**VHA-E3 V-type proton ATPase subunit E3, Arabidopsis thaliana**

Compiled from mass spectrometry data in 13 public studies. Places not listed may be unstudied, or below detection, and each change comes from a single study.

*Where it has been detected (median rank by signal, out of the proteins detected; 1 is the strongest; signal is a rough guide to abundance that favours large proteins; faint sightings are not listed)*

- root	no. 2000 of 4800 (5 studies, 940 to 3300)
- leaf	no. 2000 of 3700 (1 study)
- seedling	no. 3100 of 6200 (4 studies, 3000 to 3700)
- whole plant	no. 4000 of 7700 (2 studies, 3400 to 4500)

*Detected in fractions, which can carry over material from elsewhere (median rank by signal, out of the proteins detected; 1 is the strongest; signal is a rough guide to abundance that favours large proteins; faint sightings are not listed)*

- root, plasma membrane	no. 730 of 4800 (1 study)
- cultured cells, clathrin-coated vesicles	no. 760 of 3400 (1 study)

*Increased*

- Arabidopsis thaliana Col-0 plants | nitrogen starvation vs control with nitrogen | 3.8x (n=4)

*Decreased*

- roots of 14-day-old Arabidopsis thaliana seedlings grown on MS Gelzan plates | proUBQ10::sfGFP-MfnG (OMY-producing) vs wild type | 1.9x (n=3)